== Homo sapiens RP2, Protein XRP2 (entries 1 to 270 of 812) ==

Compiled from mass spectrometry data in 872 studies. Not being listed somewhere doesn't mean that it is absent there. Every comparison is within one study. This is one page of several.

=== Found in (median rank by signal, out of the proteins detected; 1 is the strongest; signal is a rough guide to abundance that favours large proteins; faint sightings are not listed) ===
blood — #220 of 3400 (1 study)
blood neutrophils — #390 of 3500 (10 studies, middle half 320 to 620)
gingival crevicular fluid (Homo sapiens with microbial community) — #360 of 2500 (1 study)
infected red blood cells (Plasmodium falciparum with Homo sapiens) — #380 of 1900 (1 study)
iPSC-derived microglia — #690 of 4800 (4 studies, 140 to 1200)
neutrophils — #570 of 3100 (4 studies, 480 to 640)
red blood cells — #260 of 520 (2 studies, 160 to 360)
glioma stem cells — #1000 of 7000 (3 studies, 910 to 2100)
placenta barrier model — #1000 of 7000 (1 study)
vertebra — #970 of 5700 (1 study)
iPSC-derived astrocytes (Homo sapiens with JC polyomavirus) — #1100 of 7600 (1 study)
differentiated neurons — #730 of 3200 (1 study)
IMR-90 cells — #1100 of 7500 (1 study)
saliva (microbial community with Homo sapiens) — #490 of 1400 (1 study)
telencephalic organoids — #1000 of 5900 (1 study)
microglia — #1200 of 7200 (1 study)
pancreas — #1100 of 6300 (2 studies, 240 to 2000)
temporal artery — #900 of 4200 (1 study)
monocyte-derived macrophages — #880 of 3900 (10 studies, middle half 700 to 1300)
occipital artery — #940 of 4200 (1 study)
circulating osteoprogenitor cells — #830 of 2900 (1 study)
platelets — #950 of 3500 (5 studies, 570 to 1200)
iPSC-derived macrophages — #1100 of 4500 (4 studies, 240 to 1300)
monocytes (Homo sapiens with Zika virus) — #880 of 2800 (1 study)
bone marrow — #1000 of 3800 (2 studies, 760 to 1300)
craniopharyngioma — #1300 of 5300 (1 study)
pleura — #1300 of 5500 (1 study)
thrombus — #730 of 1800 (2 studies, 660 to 800)
trophoblast stem cells — #1300 of 5200 (2 studies, 1000 to 1500)
U1 cells (Homo sapiens with Human immunodeficiency virus 1) — #1400 of 6400 (1 study)
iPSC-derived neural cells — #1600 of 8300 (1 study)
SEM cells — #1600 of 8100 (1 study)
BT-20 cells — #1600 of 8100 (1 study)
A673 cells — #1400 of 5900 (2 studies, 1200 to 1600)
Calu-3 cells — #1600 of 7400 (2 studies, 1500 to 1700)
3D bone model — #1100 of 3300 (1 study)
intermediate monocytes — #1200 of 4100 (1 study)
SNU-387 cells — #1500 of 6300 (2 studies, 1300 to 1600)
AML blasts — #1400 of 5800 (2 studies, 1000 to 1800)
N/TERT-1 keratinocytes — #1600 of 6900 (1 study)
KBM-7 cells — #1700 of 7500 (1 study)
pelvis — #1400 of 5400 (1 study)
macrophages — #1200 of 3900 (1 study)
HepaRG cells — #950 of 2400 (1 study)
osteoblasts — #1600 of 7100 (1 study)
mature monocyte-derived dendritic cells (Homo sapiens with human herpesvirus 2) — #1200 of 3800 (1 study)
saliva — #620 of 1000 (1 study)
low-density neutrophils — #1100 of 3200 (1 study)
NCI-H660 cells — #1900 of 9500 (1 study)
Caco-2 cells — #1400 of 5200 (3 studies, 1400 to 2800)
bile duct — #1300 of 4600 (1 study)
rectal cancer — #1300 of 4000 (1 study)
monocyte-derived mature dendritic cells (Homo sapiens with Human alphaherpesvirus 2) — #1200 of 3900 (1 study)
cholangiocytes — #1700 of 7500 (1 study)
T-ALL cells — #1700 of 7500 (1 study)
fibroblasts — #1700 of 6800 (5 studies, 1300 to 3900)
blood platelets — #880 of 1900 (3 studies, 820 to 1700)
nasal mucosa — #1300 of 4000 (1 study)
tonsil — #1400 of 5000 (1 study)
monocyte-derived mature dendritic cells (Homo sapiens with Human alphaherpesvirus 1) — #1300 of 3900 (1 study)
cancer-associated fibroblasts — #1700 of 6700 (2 studies, 1600 to 1700)
mature monocyte-derived dendritic cells (Homo sapiens with human herpesvirus 1) — #1300 of 3800 (1 study)
HEK293 Flp-In cells — #1900 of 8400 (1 study)
Calu-3 cells (Homo sapiens with Severe acute respiratory syndrome coronavirus 2) — #1800 of 7400 (3 studies, 1600 to 2400)
endothelial colony forming cells — #1900 of 8300 (1 study)
ARPE-19 cells — #1700 of 6600 (2 studies, 1400 to 2000)
monocyte-derived mature dendritic cells — #1300 of 3900 (1 study)
monocytes — #1100 of 2900 (4 studies, 910 to 2000)
metastatic pancreatic ductal adenocarcinoma tumor — #1800 of 7000 (1 study)
aortic valve — #1300 of 3800 (1 study)
AGS cells — #1600 of 5300 (3 studies, 1400 to 1800)
proximal tubular epithelial cells — #1700 of 6400 (1 study)
mesenchymal stem cells — #1500 of 4800 (2 studies, 1200 to 1800)
HMy2.C1R cells — #1900 of 7700 (1 study)
blood outgrowth endothelial cells — #2000 of 8300 (1 study)
U937 cells — #1700 of 5800 (5 studies, 1200 to 2900)
iPSC-derived dopaminergic neurons — #2000 of 8800 (1 study)
mature monocyte-derived dendritic cells — #1300 of 3800 (1 study)
carotid atherosclerotic plaque — #1500 of 4400 (1 study)
WI-38 cells — #1100 of 2500 (1 study)
brain organoids (Homo sapiens with Oropouche virus) — #1600 of 5200 (1 study)
adipose tissue mast cells — #1200 of 3000 (1 study)
surgical drain fluid — #910 of 1700 (1 study)
Huh7 cells (Homo sapiens with Severe acute respiratory syndrome coronavirus 2) — #1700 of 5900 (2 studies, 1100 to 2300)
OE19 cells — #1300 of 3200 (1 study)
OPM-2 cells — #2000 of 8100 (1 study)
cardiac endothelial cells — #2100 of 8400 (1 study)
T24 cells — #2000 of 7700 (2 studies, 1700 to 2200)
neuroepithelial stem cells — #1300 of 3200 (1 study)
skin-derived mast cells — #1500 of 4100 (1 study)
skull — #1600 of 5100 (1 study)
skin mast cells — #1200 of 2900 (1 study)
VM-Cub-1 cells — #1100 of 2400 (1 study)
valve interstitial cells — #2000 of 7600 (1 study)
THP-1 cells — #1700 of 5100 (15 studies, middle half 1500 to 2100)
colon goblet cells — #1900 of 6800 (1 study)
MDA-MB-231-LM2 cells — #1800 of 5600 (1 study)
bone marrow mesenchymal stem cells — #2000 of 7100 (1 study)
drain fluid — #910 of 1500 (1 study)
HFFF2 cells — #1900 of 6700 (1 study)
brain — #1800 of 5700 (2 studies, 1000 to 2600)
mitral valve — #1300 of 3000 (1 study)
iPSC-derived astrocytes — #2000 of 6800 (4 studies, 1200 to 3500)
bronchoalveolar lavage fluid — #1400 of 3200 (2 studies, 1200 to 1600)
subcutaneous adipose tissue — #1700 of 4800 (2 studies, 1100 to 2300)
ReN-derived astrocytes — #1200 of 2300 (1 study)
urothelial cells — #2100 of 7500 (1 study)
peripheral blood leukemia cells — #1800 of 5600 (3 studies, 1700 to 2200)
peripheral blood AML blasts — #1800 of 5500 (1 study)
synovial membrane — #2100 of 7000 (1 study)
OCI cells — #1300 of 2900 (1 study)
Mast97 cells — #2300 of 8700 (1 study)
BT-549 cells — #1900 of 5900 (4 studies, 1100 to 3200)
placental villi — #1400 of 3200 (1 study)
foreskin fibroblasts — #2100 of 7200 (1 study)
bone marrow mesenchymal stromal cells — #1800 of 4800 (2 studies, 1300 to 2200)
mammary epithelial and breast cancer cell lines — #1700 of 4300 (1 study)
lung endothelial cells — #2300 of 8500 (1 study)
cultured adipocytes — #2000 of 6000 (1 study)
peripheral blood mononuclear cells — #2000 of 6100 (4 studies, 1500 to 2600)
iPSC-derived neuronal cells — #2200 of 7600 (1 study)
induced hepatocytes — #2000 of 5900 (1 study)
NB4 cells — #1800 of 4900 (2 studies, 1200 to 2400)
WM239A cells — #2200 of 7200 (1 study)
brainstem — #1600 of 4000 (1 study)
NCI-H1975 cells — #2300 of 7900 (1 study)
kidney endothelial cells — #2400 of 8500 (1 study)
SaOS-2 cells — #1900 of 5400 (2 studies, 1100 to 2700)
brain endothelial cells — #2400 of 8500 (1 study)
THP-1 macrophages (Homo sapiens with Vaccinia virus) — #2200 of 7200 (1 study)
glioblastoma cells — #2100 of 6400 (5 studies, 1100 to 3200)
urothelial cells (Homo sapiens with BK polyomavirus) — #2300 of 7500 (1 study)
MOLT-4 cells — #2000 of 6100 (1 study)
uterine fluid — #1300 of 2400 (1 study)
T47D cells — #2000 of 5600 (5 studies, 1300 to 2900)
HAP1 cells — #2200 of 7100 (10 studies, middle half 1900 to 2700)
endothelial cells — #1700 of 4300 (1 study)
THP-1 cells (Homo sapiens with Mycobacterium marinum) — #1400 of 3100 (1 study)
MV4-11 cells — #2100 of 6300 (6 studies, 1800 to 2700)
JHOC-5 cells — #2200 of 6900 (2 studies, 1800 to 2500)
dermal fibroblasts — #2000 of 5700 (9 studies, middle half 1500 to 2300)
KM12 cells — #2000 of 5500 (2 studies, 1900 to 2000)
Hep3B2.1-7 cells — #2200 of 6600 (1 study)
MRC-5 cells — #2000 of 5900 (1 study)
liver endothelial cells — #2400 of 8400 (1 study)
MRC-5 cells (Homo sapiens with Simian adenovirus Y25 with Severe acute respiratory syndrome coronavirus 2) — #2000 of 5900 (1 study)
aortic endothelial cells — #2100 of 6100 (2 studies, 1800 to 2400)
KM12L4a cells — #2000 of 5600 (1 study)
HT-29 cells — #2400 of 8300 (4 studies, 1900 to 4900)
cerebellar cortex — #1000 of 1500 (1 study)
liver spheroids — #2100 of 5900 (1 study)
Huh7 cells — #2300 of 7400 (9 studies, middle half 1700 to 2400)
THP-1 cells (Homo sapiens with Semliki Forest virus) — #1900 of 4900 (1 study)
KM12SM cells — #2200 of 6700 (1 study)
thoracic aorta — #2200 of 6800 (1 study)
THP-1 macrophages — #1900 of 4800 (9 studies, middle half 1300 to 2000)
OCI-Ly1 cells — #2400 of 7900 (1 study)
leukemic stem/progenitor cells — #2400 of 7800 (1 study)
lung — #1800 of 4600 (6 studies, 1400 to 2500)
HBLAK cells — #1300 of 2400 (1 study)
epidermis — #1400 of 2600 (1 study)
cancer cell lines — #2200 of 6600 (1 study)
astrocytes (Homo sapiens with Human immunodeficiency virus 1 with Severe acute respiratory syndrome coronavirus 2) — #2100 of 5600 (1 study)
Flp-In 293 cells — #2400 of 7700 (1 study)
SKM-1 cells — #2200 of 6000 (1 study)
osteosarcoma cells — #2300 of 7100 (1 study)
urine — #1300 of 2300 (1 study)
renal proximal tubular epithelial cells — #2400 of 7500 (1 study)
skin fibroblasts — #1900 of 4500 (6 studies, 1300 to 4100)
BT-474 cells — #2500 of 7700 (2 studies, 2000 to 2900)
ES-2 cells — #2000 of 4800 (1 study)
prostate cancer organoids — #2400 of 7100 (1 study)
293T cells — #2400 of 7600 (1 study)
B cells — #2000 of 4900 (2 studies, 1400 to 2600)
synovial fibroblasts — #2200 of 6000 (1 study)
substantia nigra — #2000 of 5000 (2 studies, 1700 to 2300)
breast — #2300 of 6600 (2 studies, 2200 to 2400)
SW1463 cells — #2600 of 8600 (1 study)
limbal epithelial stem cells — #1800 of 4100 (1 study)
tumor-associated macrophages — #2000 of 4700 (2 studies, 1100 to 2800)
HFF-1 cells — #2400 of 7200 (2 studies, 2000 to 2900)
PC-3 cells — #2300 of 6600 (8 studies, middle half 2100 to 2700)
renal proximal tubular epithelial cells (Homo sapiens with BK polyomavirus) — #2500 of 7500 (1 study)
MIA PaCa-2 cells — #2200 of 6100 (9 studies, middle half 1900 to 2600)
HUVEC — #2300 of 6500 (5 studies, 1300 to 2900)
astrocytes (Homo sapiens with Severe acute respiratory syndrome coronavirus 2) — #2200 of 5600 (1 study)
pericytes — #2300 of 6500 (1 study)
TEX cells — #2400 of 6800 (1 study)
293T cells (Homo sapiens with Severe acute respiratory syndrome coronavirus 2) — #2500 of 7600 (1 study)
A549 cells (Homo sapiens with Simian adenovirus Y25 with Severe acute respiratory syndrome coronavirus 2) — #2300 of 6400 (1 study)
bone marrow stromal stem cells — #1800 of 3700 (1 study)
RCC4 cells — #2300 of 6300 (1 study)
LM2 cells — #2500 of 7400 (1 study)
cortical organoids — #2100 of 4900 (4 studies, 1500 to 3500)
cerebral organoids — #2400 of 6500 (6 studies, 1800 to 4200)
SW620 cells — #2400 of 6800 (3 studies, 2200 to 2500)
iPSC-derived cardiomyocytes — #2400 of 6500 (3 studies, 1800 to 3100)
Hs 578T cells — #2300 of 5800 (1 study)
SF188 cells — #1600 of 2800 (1 study)
internal thoracic artery endothelial cells — #1600 of 3000 (1 study)
fibroblastic foci — #1500 of 2700 (1 study)
Panc-1 cells — #2400 of 6600 (5 studies, 1600 to 3300)
hepatic stellate cells — #2400 of 6400 (1 study)
AML cells — #2300 of 5800 (4 studies, 1500 to 2400)
BeWo b30 cells — #1900 of 4000 (1 study)
A549-ACE2 cells (Homo sapiens with Severe acute respiratory syndrome coronavirus 2) — #2400 of 6300 (1 study)
H441 cells — #2600 of 7700 (2 studies, 2400 to 2900)
pancreatic stroma — #2200 of 5300 (1 study)
placental villi (Homo sapiens with Zika virus) — #1700 of 3200 (1 study)
CD8+ CAR-T cells — #2400 of 6400 (1 study)
A549-ACE2 cells — #2400 of 6300 (1 study)
kidney tubulointerstitium — #2500 of 6800 (1 study)
KYSE-270 cells — #2700 of 8300 (1 study)
Ishikawa cells — #2200 of 5400 (2 studies, 2100 to 2300)
iPSC-derived podocytes — #1800 of 3400 (1 study)
adipose-derived stem cells — #1700 of 3100 (1 study)
HCCLM3 cells — #2300 of 5800 (1 study)
LS180 cells — #3100 of 11000 (1 study)
myotubes — #2100 of 4800 (1 study)
pancreatic tumor — #2700 of 8200 (2 studies, 2200 to 3300)
prostate cancer cells — #2800 of 8400 (2 studies, 2500 to 3100)
fibroblasts (Homo sapiens with Human betaherpesvirus 5) — #2500 of 6900 (1 study)
monocyte-derived dendritic cells — #1400 of 2100 (1 study)
skin organoid epidermis — #2500 of 7100 (1 study)
LNCaP AI cells — #2500 of 6700 (1 study)
liver metastasis — #2500 of 7000 (1 study)
coronary artery endothelial cells — #2100 of 4800 (1 study)
pelvis bone marrow — #2300 of 5500 (1 study)
A431 cells — #2700 of 8000 (2 studies, 2700 to 2800)
LNCaP cells — #2400 of 6300 (4 studies, 1600 to 3500)
ACH-3P cells — #1600 of 2600 (1 study)
iPSC-derived midbrain dopaminergic neurons — #2500 of 6800 (2 studies, 1600 to 3500)
cervical squamous cell carcinoma cells — #2500 of 6300 (1 study)
CD4+ T cells — #2700 of 7700 (2 studies, 2400 to 3100)
EA.hy926 cells — #2700 of 7900 (2 studies, 2200 to 3300)
HFFF-TERT fibroblasts (Homo sapiens with Vaccinia virus) — #2600 of 6900 (2 studies, 2100 to 3100)
MOLM-13 cells — #2400 of 5800 (3 studies, 2100 to 2500)
giant cell tumor of bone cells — #2600 of 7000 (1 study)
MAST109 cells — #2900 of 8700 (1 study)
esophagus — #2400 of 5900 (2 studies)
lung tumor — #2500 of 6600 (3 studies, 1400 to 2800)
intestinal organoid monolayers (Homo sapiens with microbial community) — #2500 of 6300 (1 study)
1321N1 cells — #3200 of 11000 (1 study)
liver sinusoidal endothelial cells — #2600 of 6800 (1 study)
Huh7 cells (Homo sapiens with MERS coronavirus) — #2600 of 6900 (1 study)
low-grade serous ovarian carcinoma cell lines — #2300 of 5500 (1 study)
HFF-1 cells (Homo sapiens with Human betaherpesvirus 5) — #2200 of 5100 (1 study)
astrocytes — #2200 of 4800 (2 studies, 1700 to 2700)
MM6 cells — #2400 of 5900 (1 study)
hepatocytes — #2300 of 5100 (3 studies, 2100 to 3600)
breast tumor — #2600 of 6700 (1 study)
pancreatic neuroendocrine neoplasm — #2600 of 7000 (1 study)
LGG275 astrocytoma cells — #2300 of 5300 (1 study)
SK-N-BE(2) cells — #2800 of 7600 (1 study)
NB1 cells — #2900 of 8300 (2 studies, 2300 to 3500)
blastocyst — #2400 of 5800 (1 study)
cardiac fibroblasts — #2000 of 3900 (1 study)
KCNR cells — #3000 of 8700 (1 study)
pericytes (Homo sapiens with Human immunodeficiency virus 1 with Severe acute respiratory syndrome coronavirus 2) — #2600 of 6500 (1 study)
pericytes (Homo sapiens with Severe acute respiratory syndrome coronavirus 2) — #2600 of 6500 (1 study)
placenta — #1600 of 2500 (1 study)
Mono-Mac-6 cells — #2500 of 6000 (1 study)
T-REx-293 cells — #2700 of 7100 (2 studies, 2000 to 3500)
IGROV1 cells — #2300 of 5200 (1 study)
RPE1 cells — #2300 of 5100 (2 studies, 2100 to 2600)
MCF10A cells — #2800 of 7200 (5 studies, 2200 to 4200)
RD cells — #2900 of 7700 (2 studies, 2500 to 3200)
A549-hACE2 cells — #2700 of 6700 (1 study)
A549-hACE2 cells (Homo sapiens with Severe acute respiratory syndrome coronavirus 2) — #2700 of 6700 (1 study)
GP2d cells — #2600 of 6200 (1 study)